Drosophila melanogaster Proteasome assembly chaperone 1 (PSMG1) [Q9VNI4]

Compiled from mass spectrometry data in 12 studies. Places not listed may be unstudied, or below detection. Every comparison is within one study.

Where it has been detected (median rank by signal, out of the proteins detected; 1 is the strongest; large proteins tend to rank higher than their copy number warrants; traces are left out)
  prepupa  no. 870 of 6900 (1 study)
  testis  no. 1200 of 5700 (1 study)
  embryo  no. 740 of 1600 (1 study)
  larva  no. 1700 of 5100 (2 studies, 1300 to 2100)
  S2R+ cells  no. 1700 of 4200 (1 study)
  midgut  no. 1300 of 2400 (1 study)
  head  no. 2600 of 5300 (3 studies, 2500 to 2600)

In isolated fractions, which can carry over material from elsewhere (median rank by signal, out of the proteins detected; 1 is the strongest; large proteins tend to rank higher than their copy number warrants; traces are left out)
  L2-4 cells, cytoplasm  no. 510 of 3300 (1 study)
  L2-4 cells, membranes  no. 840 of 3900 (1 study)
  L2-4 cells, soluble nuclear extract  no. 960 of 3800 (1 study)

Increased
  indirect flight muscles of adult Drosophila melanogaster | salm knockdown vs wild type | 2.3× (n=2)

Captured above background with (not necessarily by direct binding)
  NeutrAvidin pull-downs of biotinylated proteins from fat body of Drosophila melanogaster larvae 6 h after wing imaginal disc ablation | cytosolic V5-TurboID vs lacZ without TurboID | quantified only in cytosolic V5-TurboID (n=3)